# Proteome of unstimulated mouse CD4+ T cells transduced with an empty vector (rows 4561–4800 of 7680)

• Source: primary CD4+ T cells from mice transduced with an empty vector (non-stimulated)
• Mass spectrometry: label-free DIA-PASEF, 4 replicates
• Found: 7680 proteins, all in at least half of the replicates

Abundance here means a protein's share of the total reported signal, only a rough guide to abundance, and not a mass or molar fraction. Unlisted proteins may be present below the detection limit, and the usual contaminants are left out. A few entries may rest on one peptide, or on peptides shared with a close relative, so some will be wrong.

• Zmym2 Zinc finger MYM-type protein 2; 22 ppm
• Itpk1 Inositol-tetrakisphosphate 1-kinase; 22 ppm
• Rassf1 Ras association (RalGDS/AF-6) domain family member 1; 22 ppm
• Melk Maternal embryonic leucine zipper kinase; 22 ppm
• Exoc3 Exocyst complex component 3; 22 ppm
• F10 Coagulation factor X; 22 ppm
• Ganc Glucosidase, alpha; 22 ppm
• Gas2 Growth arrest-specific protein 2; 22 ppm
• Gbp6 Guanylate-binding protein 6; 22 ppm
• Bsdc1 BSD domain-containing protein 1; 22 ppm
• Ndufab1 Acyl carrier protein, mitochondrial; 22 ppm
• Pttg1ip Pituitary tumor-transforming gene 1 protein-interacting protein; 22 ppm
• Cnnm3 Metal transporter CNNM3; 22 ppm
• Nop53 Ribosome biogenesis protein NOP53; 22 ppm
• Uimc1 BRCA1-A complex subunit RAP80; 22 ppm
• Aebp2 Zinc finger protein AEBP2; 22 ppm
• Ccnb2 G2/mitotic-specific cyclin-B2; 22 ppm
• Gpn1 GPN-loop GTPase 1; 22 ppm
• Tmem71 Transmembrane protein 71; 22 ppm
• Trappc8 Trafficking protein particle complex 8; 22 ppm
• Usp38 Ubiquitin carboxyl-terminal hydrolase 38; 22 ppm
• Phrf1 PHD and RING finger domain-containing protein 1; 22 ppm
• Dhx58 ATP-dependent RNA helicase DHX58; 22 ppm
• Ppp1r12c Protein phosphatase 1 regulatory subunit 12C; 21 ppm
• Yif1a Protein YIF1A; 21 ppm
• Tbc1d13 TBC1 domain family member 13; 21 ppm
• Xpnpep3 Xaa-Pro aminopeptidase 3; 21 ppm
• Nuf2 Kinetochore protein Nuf2; 21 ppm
• Rhoh Rho-related GTP-binding protein RhoH; 21 ppm
• St8sia1 Alpha-N-acetylneuraminide alpha-2,8-sialyltransferase; 21 ppm
• Soat1 Sterol O-acyltransferase 1; 21 ppm
• Tbc1d5 TBC1 domain family member 5; 21 ppm
• Chek2 Serine/threonine-protein kinase Chk2; 21 ppm
• Cnot7 CCR4-NOT transcription complex subunit 7; 21 ppm
• Lias Lipoyl synthase, mitochondrial; 21 ppm
• Znf800 Zinc finger protein 800; 21 ppm
• Dhx35 RNA helicase; 21 ppm
• Tmc8 Transmembrane channel-like protein 8; 21 ppm
• Arrdc1 Arrestin domain-containing protein 1; 21 ppm
• Cactin Splicing factor Cactin; 21 ppm
• Taf5l TAF5-like RNA polymerase II p300/CBP-associated factor-associated factor 65 kDa subunit 5L; 21 ppm
• Krit1 Krev interaction trapped protein 1; 21 ppm
• Nkap NF-kappa-B-activating protein; 21 ppm
• Ikzf2 Zinc finger protein Helios; 21 ppm
• Pofut1 GDP-fucose protein O-fucosyltransferase 1; 21 ppm
• Paxip1 PAX-interacting protein 1; 21 ppm
• Slc33a1 Acetyl-coenzyme A transporter 1; 21 ppm
• Eif4a2 Eukaryotic initiation factor 4A-II; 21 ppm
• Pgghg Protein-glucosylgalactosylhydroxylysine glucosidase; 21 ppm
• Gstp3 Glutathione S-transferase; 21 ppm
• C1galt1c1 C1GALT1-specific chaperone 1; 21 ppm
• Rab24 Ras-related protein Rab-24; 21 ppm
• Setd2 Histone-lysine N-methyltransferase SETD2; 21 ppm
• Polr1f DNA-directed RNA polymerase I subunit RPA43; 21 ppm
• Mphosph8 M-phase phosphoprotein 8; 21 ppm
• Nmes1 Normal mucosa of esophagus-specific gene 1 protein; 21 ppm
• Nudt7 Peroxisomal coenzyme A diphosphatase NUDT7; 21 ppm
• Nfatc3 Nuclear factor of activated T-cells c3 isoform IB-deltaXa; 21 ppm
• St14 Suppressor of tumorigenicity 14 protein homolog; 21 ppm
• P2ry10 Putative P2Y purinoceptor 10; 21 ppm
• Stx8 Syntaxin-8; 21 ppm
• Pex3 Peroxisomal biogenesis factor 3; 21 ppm
• Stx17 Syntaxin-17; 21 ppm
• Spg21 Maspardin; 21 ppm
• Zfc3h1 Zinc finger, C3H1-type containing; 21 ppm
• Lonp2 Lon protease homolog 2, peroxisomal; 21 ppm
• Hint2 Adenosine 5'-monophosphoramidase HINT2; 21 ppm
• Mindy2 Ubiquitin carboxyl-terminal hydrolase MINDY-2; 21 ppm
• Ly75 Lymphocyte antigen 75; 21 ppm
• Gle1 mRNA export factor GLE1; 21 ppm
• Tlk1 Serine/threonine-protein kinase tousled-like 1; 21 ppm
• Caap1 Caspase activity and apoptosis inhibitor 1; 21 ppm
• Znf280c Zinc finger protein 280C; 21 ppm
• Tle4 Transducin-like enhancer protein 4; 21 ppm
• Ndufaf5 Arginine-hydroxylase NDUFAF5, mitochondrial; 21 ppm
• Uqcc5 Ubiquinol-cytochrome c reductase complex assembly factor 5; 21 ppm
• Prxl2a Peroxiredoxin-like 2A; 21 ppm
• Mrps10 28S ribosomal protein S10, mitochondrial; 21 ppm
• Zdhhc20 Palmitoyltransferase ZDHHC20; 21 ppm
• Haus3 HAUS augmin-like complex subunit 3; 21 ppm
• Rbm45 RNA-binding protein 45; 21 ppm
• Dpm3 Dolichol-phosphate mannosyltransferase subunit 3; 21 ppm
• Nbas Neuroblastoma amplified sequence; 21 ppm
• Hsd11b1 11-beta-hydroxysteroid dehydrogenase 1; 21 ppm
• Zcrb1 Zinc finger CCHC-type and RNA-binding motif-containing protein 1; 21 ppm
• Casp7 Caspase-7; 21 ppm
• Art2b T-cell ecto-ADP-ribosyltransferase 2; 21 ppm
• Ggact Gamma-glutamylaminecyclotransferase; 21 ppm
• Cep57 Centrosomal protein of 57 kDa; 21 ppm
• Dennd4b DENN domain-containing protein 4B; 21 ppm
• Nsun5 28S rRNA (cytosine-C(5))-methyltransferase; 21 ppm
• Tspan31 Tetraspanin-31; 21 ppm
• Nufip1 FMR1-interacting protein NUFIP1; 21 ppm
• Mpi Mannose-6-phosphate isomerase; 21 ppm
• Haus1 HAUS augmin-like complex subunit 1; 21 ppm
• Micu2 Calcium uptake protein 2, mitochondrial; 21 ppm
• Supt7l STAGA complex 65 subunit gamma; 21 ppm
• Cwc27 Spliceosome-associated protein CWC27 homolog; 21 ppm
• Vps26c Vacuolar protein sorting-associated protein 26C; 21 ppm
• Csnk1g3 non-specific serine/threonine protein kinase; 21 ppm
• P10404 MLV-related proviral Env polyprotein; 21 ppm
• Morc2a ATPase MORC2A; 21 ppm
• Traf6 TNF receptor-associated factor 6; 21 ppm
• Ckap2l Cytoskeleton-associated protein 2-like; 21 ppm
• Limk2 LIM domain kinase 2; 21 ppm
• Pimreg Protein PIMREG; 21 ppm
• Ptpn9 Tyrosine-protein phosphatase non-receptor type 9; 21 ppm
• Cyb561d2 Transmembrane reductase CYB561D2; 21 ppm
• Map2k7 Dual specificity mitogen-activated protein kinase kinase 7; 21 ppm
• Nom1 Nucleolar MIF4G domain-containing protein 1; 21 ppm
• Crtc2 CREB-regulated transcription coactivator 2; 20 ppm
• Pdcd1 Programmed cell death protein 1; 20 ppm
• Gm50478 Predicted gene, 50478; 20 ppm
• Syvn1 E3 ubiquitin-protein ligase synoviolin; 20 ppm
• Hspa1b/Hspa1a Heat shock 70 kDa protein 1B; 20 ppm
• Kif18b Kinesin-like protein KIF18B; 20 ppm
• Crtc1 CREB-regulated transcription coactivator 1; 20 ppm
• Ccnl1 Cyclin-L1; 20 ppm
• Nars2 Asparaginyl-tRNA synthetase; 20 ppm
• Dctpp1 dCTP pyrophosphatase 1; 20 ppm
• Mon1b Vacuolar fusion protein MON1 homolog B; 20 ppm
• Kyat3 Kynurenine--oxoglutarate transaminase 3; 20 ppm
• Sidt2 SID1 transmembrane family, member 2; 20 ppm
• Fam76a Protein FAM76A; 20 ppm
• Txlng Gamma-taxilin; 20 ppm
• Acad11 Acyl-CoA dehydrogenase family member 11; 20 ppm
• Tspan13 Tetraspanin-13; 20 ppm
• Rad51 DNA repair protein RAD51 homolog 1; 20 ppm
• Padi2 Protein-arginine deiminase type-2; 20 ppm
• Extl3 Exostoses (Multiple)-like 3; 20 ppm
• Pdlim5 PDZ and LIM domain protein 5; 20 ppm
• Pdcd2 Programmed cell death 2; 20 ppm
• Rnf7 RING-box protein 2; 20 ppm
• Mkln1 Muskelin; 20 ppm
• Mgarp Protein MGARP; 20 ppm
• Pars2 Probable proline--tRNA ligase, mitochondrial; 20 ppm
• Pcm1 Pericentriolar material 1 protein; 20 ppm
• Hdac8 Histone deacetylase 8; 20 ppm
• Smad4 Mothers against decapentaplegic homolog 4; 20 ppm
• Gprin3 G protein-regulated inducer of neurite outgrowth 3; 20 ppm
• Vipas39 Spermatogenesis-defective protein 39 homolog; 20 ppm
• Thada tRNA (32-2'-O)-methyltransferase regulator THADA; 20 ppm
• Cyp11a1 Cholesterol side-chain cleavage enzyme, mitochondrial; 20 ppm
• Adcy7 Adenylate cyclase type 7; 20 ppm
• Ano10 Anoctamin-10; 20 ppm
• Mcrs1 Microspherule protein 1; 20 ppm
• Usp34 Ubiquitin carboxyl-terminal hydrolase 34; 20 ppm
• Yju2 Splicing factor YJU2; 20 ppm
• Gstt3 Glutathione S-transferase theta-3; 20 ppm
• Hagh Hydroxyacylglutathione hydrolase, mitochondrial; 20 ppm
• Ppp4r1 Protein phosphatase 4, regulatory subunit 1; 20 ppm
• Srek1 Splicing regulatory glutamine/lysine-rich protein 1; 20 ppm
• Katna1 Katanin p60 ATPase-containing subunit A1; 20 ppm
• Nedd4l E3 ubiquitin-protein ligase NEDD4-like; 20 ppm
• Pms2 Mismatch repair endonuclease PMS2; 20 ppm
• Fxyd5 FXYD domain-containing ion transport regulator 5; 20 ppm
• Mrtfb Megakaryoblastic leukemia 2 isoform 3; 20 ppm
• Cald1 Caldesmon 1; 20 ppm
• Mark3 MAP/microtubule affinity-regulating kinase 3; 20 ppm
• Nkiras2 NF-kappa-B inhibitor-interacting Ras-like protein 2; 20 ppm
• Mipep Mitochondrial intermediate peptidase; 20 ppm
• Serpine2 Glia-derived nexin; 20 ppm
• Rai1 Retinoic acid-induced protein 1; 20 ppm
• Tmem41b Transmembrane protein 41B; 20 ppm
• Cenpp Centromere protein P; 20 ppm
• Ube2t Ubiquitin-conjugating enzyme E2 T; 20 ppm
• Arid3a AT-rich interactive domain-containing protein 3A; 20 ppm
• Gins2 DNA replication complex GINS protein PSF2; 20 ppm
• Ikbke Inhibitor of nuclear factor kappa-B kinase subunit epsilon; 20 ppm
• Med30 Mediator of RNA polymerase II transcription subunit 30; 20 ppm
• Emp3 Epithelial membrane protein 3; 20 ppm
• Chp1 Calcineurin B homologous protein 1; 20 ppm
• Atp1b1 Sodium/potassium-transporting ATPase subunit beta-1; 20 ppm
• Kif14 Kinesin-like protein KIF14; 20 ppm
• Tbxa2r Thromboxane A2 receptor; 20 ppm
• Nkapd1 NKAP domain containing 1; 20 ppm
• Gpatch4 G patch domain-containing protein 4; 20 ppm
• Elk4 ETS domain-containing protein Elk-4; 20 ppm
• Ift80 Intraflagellar transport protein 80 homolog; 20 ppm
• Trbv13-2 T cell receptor beta, variable 13-2; 20 ppm
• Ccdc134 Coiled-coil domain-containing protein 134; 20 ppm
• Cenpn Centromere protein N; 20 ppm
• Med25 Mediator of RNA polymerase II transcription subunit 25; 20 ppm
• Mkrn1 E3 ubiquitin-protein ligase makorin-1; 20 ppm
• Dennd1c DENN domain-containing protein 1C; 20 ppm
• Lemd2 LEM domain-containing protein 2; 20 ppm
• Kcnv2 Potassium voltage-gated channel subfamily V member 2; 20 ppm
• 1110059E24Rik RIKEN cDNA 1110059E24 gene; 20 ppm
• Mapk8 Stress-activated protein kinase JNK; 20 ppm
• Ccnc Cyclin-C; 20 ppm
• Vps50 Syndetin; 20 ppm
• Hras GTPase HRas; 20 ppm
• Timm17a Mitochondrial import inner membrane translocase subunit Tim17-A; 20 ppm
• Abhd6 Monoacylglycerol lipase ABHD6; 20 ppm
• Ube3c Ubiquitin-protein ligase E3C; 20 ppm
• Brms1 Breast cancer metastasis-suppressor 1 homolog; 20 ppm
• Pik3ap1 Phosphoinositide 3-kinase adapter protein 1; 20 ppm
• Nfrkb Nuclear factor related to kappa-B-binding protein; 20 ppm
• Dohh Deoxyhypusine hydroxylase; 20 ppm
• Il2rb Interleukin-2 receptor subunit beta; 20 ppm
• Cars2 Probable cysteine--tRNA ligase, mitochondrial; 20 ppm
• Ube2f NEDD8-conjugating enzyme UBE2F; 20 ppm
• Tcf20 Transcription factor 20; 20 ppm
• Fuca2 Plasma alpha-L-fucosidase; 20 ppm
• Usp1 Ubiquitin carboxyl-terminal hydrolase 1; 20 ppm
• Rab22a Ras-related protein Rab-22A; 20 ppm
• Mtmr1 Phosphatidylinositol-3-phosphate phosphatase MTMR1; 20 ppm
• Ptpn23 Tyrosine-protein phosphatase non-receptor type 23; 20 ppm
• Lsm11 U7 snRNA-associated Sm-like protein LSm11; 20 ppm
• Decr2 Peroxisomal 2,4-dienoyl-CoA reductase [(3E)-enoyl-CoA-producing]; 20 ppm
• Hectd3 E3 ubiquitin-protein ligase HECTD3; 20 ppm
• Fancd2 Fanconi anemia group D2 protein homolog; 20 ppm
• Derpc Decreased expression in renal and prostate cancer protein; 20 ppm
• Trip4 Activating signal cointegrator 1; 20 ppm
• Trmu Mitochondrial tRNA-specific 2-thiouridylase 1; 20 ppm
• Gcc2 GRIP and coiled-coil domain-containing protein 2; 20 ppm
• Gnpda2 Glucosamine-6-phosphate deaminase 2; 20 ppm
• Rabgef1 Rab5 GDP/GTP exchange factor; 20 ppm
• Znf511 Zinc finger protein 511; 20 ppm
• Tceanc2 Transcription elongation factor A N-terminal and central domain-containing protein 2; 20 ppm
• Ptges2 Prostaglandin E synthase 2; 19 ppm
• Nadk2 NAD kinase 2, mitochondrial; 19 ppm
• Svbp Small vasohibin-binding protein; 19 ppm
• Ormdl2 ORM1-like protein 2; 19 ppm
• Syap1 Synapse-associated protein 1; 19 ppm
• Coq4 Ubiquinone biosynthesis protein COQ4 homolog, mitochondrial; 19 ppm
• 4930522L14Rik RIKEN cDNA 4930522L14 gene; 19 ppm
• Polr3a DNA-directed RNA polymerase subunit; 19 ppm
• Pgk2 Phosphoglycerate kinase 2; 19 ppm
• Hexa Beta-hexosaminidase subunit alpha; 19 ppm
• Ifih1 Interferon-induced helicase C domain-containing protein 1; 19 ppm
• Cnot4 CCR4-NOT transcription complex, subunit 4; 19 ppm
• Nenf Neudesin; 19 ppm
• Pus7l Pseudouridylate synthase PUS7L; 19 ppm
• Atf7ip Activating transcription factor 7-interacting protein 1; 19 ppm
• Cbx8 Chromobox protein homolog 8; 19 ppm
• Irf2bpl Probable E3 ubiquitin-protein ligase IRF2BPL; 19 ppm
• Aftph Aftiphilin; 19 ppm
• Pter N-acetyltaurine hydrolase; 19 ppm
• Q8C708 Transmembrane protein C16orf54 homolog; 19 ppm